Title: Collapsin response mediator protein 1 (CRMP1) in Macaca fascicularis [A0A2K5X737]

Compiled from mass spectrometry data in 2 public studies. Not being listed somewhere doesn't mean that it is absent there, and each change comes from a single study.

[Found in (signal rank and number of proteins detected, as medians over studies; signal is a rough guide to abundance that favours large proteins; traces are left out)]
  cerebral cortex | no. 130 of 5300 (1 study)
  spinal cord | no. 630 of 5200 (1 study)

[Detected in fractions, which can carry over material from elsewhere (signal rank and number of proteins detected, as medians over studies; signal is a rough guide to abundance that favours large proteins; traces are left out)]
  cerebral cortex, synaptosomes | no. 260 of 7900 (1 study)